== Aats-tyr Tyrosine--tRNA ligase, Drosophila melanogaster [Q9VV60] ==

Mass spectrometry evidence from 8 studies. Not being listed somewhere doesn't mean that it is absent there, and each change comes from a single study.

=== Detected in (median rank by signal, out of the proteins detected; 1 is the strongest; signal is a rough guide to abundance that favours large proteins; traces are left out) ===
- S2R+ cells  rank 570 of 4200 (1 study)
- whole body  rank 500 of 3100 (1 study)
- S2 cells  rank 330 of 1400 (1 study)
- S2 cells (Drosophila melanogaster with Cricket paralysis virus)  rank 350 of 1400 (1 study)
- testis  rank 1000 of 5700 (1 study)
- midgut  rank 710 of 2400 (1 study)
- head  rank 1100 of 5300 (1 study)
- male accessory gland  rank 1100 of 1600 (1 study)

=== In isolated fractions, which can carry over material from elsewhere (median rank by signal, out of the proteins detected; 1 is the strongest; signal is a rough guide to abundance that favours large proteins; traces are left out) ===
- L2-4 cells, soluble nuclear extract  rank 260 of 3800 (1 study)
- L2-4 cells, membranes  rank 350 of 3900 (1 study)
- L2-4 cells, chromatin  rank 350 of 3400 (1 study)
- L2-4 cells, cytoplasm  rank 390 of 3300 (1 study)